**LIMK2, LIM domain kinase 2, Sus scrofa**

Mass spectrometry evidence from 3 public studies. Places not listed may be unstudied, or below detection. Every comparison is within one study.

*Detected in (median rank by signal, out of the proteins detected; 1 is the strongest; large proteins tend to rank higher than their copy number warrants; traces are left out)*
ileum [#1100 of 3300 (1 study)]
granulosa cells [#1500 of 3100 (1 study)]
endometrium [#2600 of 5100 (1 study)]